# Trypsin surface shaving versus buffer control in paraformaldehyde-fixed Helicobacter pylori J99, 20 minutes

Paraformaldehyde-fixed H. pylori J99 cells were incubated for 20 minutes with or without trypsin, and the cell-free supernatants were analysed. The protease cleaves protein segments accessible on the outside of the cells. Fixation reduces the release of cytoplasmic proteins from lysing cells, which otherwise forms the background of this method.

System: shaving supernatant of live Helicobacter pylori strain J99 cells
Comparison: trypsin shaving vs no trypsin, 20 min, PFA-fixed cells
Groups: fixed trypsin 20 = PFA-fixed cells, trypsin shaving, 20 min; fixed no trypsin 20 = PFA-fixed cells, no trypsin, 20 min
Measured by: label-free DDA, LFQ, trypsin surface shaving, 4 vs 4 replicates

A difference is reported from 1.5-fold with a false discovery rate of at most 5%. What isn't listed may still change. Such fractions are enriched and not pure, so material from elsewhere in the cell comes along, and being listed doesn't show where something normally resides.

Of 769 proteins compared, 58 were higher and 4 lower in “fixed trypsin 20” than in “fixed no trypsin 20”.

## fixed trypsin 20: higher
Gene	Protein name	Fold change
jhp_1103	Outer membrane function	100×
jhp_0173	Putative	67×
tonB	Protein TonB	63×
ftsA	Cell division protein FtsA	42×
jhp_1356	Putative	41×
jhp_0444	Neuraminyllactose-binding hemagglutinin	39×
jhp_0320	Putative	33×
jhp_0543	Putative	29×
lpp20	LPP20 lipoprotein	21×
hopA	Outer membrane protein/porin	19×
jhp_0552	Putative	16×
jhp_0975	Putative	15×
jhp_1413	Putative	14×
atpC	ATP synthase epsilon chain	12×
jhp_0119	Putative	12×
pgbA	Plasminogen-binding protein PgbA	11×
deaD	DEAD-box ATP-dependent RNA helicase RhpA	9.7×
jhp_1355	Motility protein	9.6×
jhp_0212	Outer membrane protein	9.3×
orf8	Cag island protein	8.7×
jhp_0438	Outer membrane protein	7.4×
secD	Protein translocase subunit SecD	6.4×
fucU	Alpha-(1,3)-fucosyltransferase	6.2×
feoB	Fe(2+) transporter FeoB	6.1×
jhp_0011	Putative	6×
cagE	Type IV secretion system protein CagE	5.1×
ffh	Signal recognition particle protein	4.9×
hom	Homoserine dehydrogenase	4.7×
jhp_0126	Putative	4.6×
der	GTPase Der	4.6×
prc	CARBOXYL-TERMINAL PROTEASE	4×
jhp_1053	Putative	3.4×
mreB	Cell shape-determining protein MreB	3.2×
jhp_0399	TRANSCRIPTIONAL REGULATOR	3.2×
accA	Acetyl-coenzyme A carboxylase carboxyl transferase subunit alpha	3.1×
nuoB	NADH-quinone oxidoreductase subunit B	2.9×
lpxD	UDP-3-O-acylglucosamine N-acyltransferase	2.8×
cheA	histidine kinase	2.8×
gyrB	DNA gyrase subunit B	2.7×
minD	Septum site-determining protein MinD	2.6×
jhp_0969	Uncharacterized MscS family protein jhp_0969	2.6×
fur	Ferric uptake regulation protein	2.5×
rpsB	Small ribosomal subunit protein uS2	2.5×
rplW	Large ribosomal subunit protein uL23	2.4×
rplV	Large ribosomal subunit protein uL22	2.4×
miaB	tRNA-2-methylthio-N(6)-dimethylallyladenosine synthase	2.3×
jhp_0756	Methyltransferase	2.3×
hsdM_3	site-specific DNA-methyltransferase (adenine-specific)	2.2×
mqo	Malate:quinone oxidoreductase	2.1×
jhp_0609	UPF0763 protein jhp_0609	2.1×
rpsM	Small ribosomal subunit protein uS13	2×
polA	DNA polymerase I	1.9×
uvrA	UvrABC system protein A	1.8×
rpmA	Large ribosomal subunit protein bL27	1.8×

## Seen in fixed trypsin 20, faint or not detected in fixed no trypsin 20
Gene	Description	Replicates detected
jhp_0233	Putative	4/4
orf6	Cag island protein	4/4
jhp_0775	Putative	4/4
jhp_0581	Outer membrane protein	4/4

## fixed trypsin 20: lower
Symbol	Description	Fold change
spoT	GUANOSINE-3',5'-BIS(DIPHOSPHATE) 3'-PYROPHOSPHOHYDROLASE	3.6×
rpmG	Large ribosomal subunit protein bL33	3.5×
minC	Probable septum site-determining protein MinC	1.8×
queF	NADPH-dependent 7-cyano-7-deazaguanine reductase	1.5×

Increases centre on outer membrane and envelope proteins, including jhp_1103, TonB, the porin HopA, the hemagglutinin jhp_0444, the lipoprotein Lpp20, the plasminogen-binding protein PgbA and the outer membrane protein jhp_0212. The vaccine candidate jhp_0775 is detected only after trypsin treatment. The control replicates agree less closely with one another than the trypsin-treated replicates do.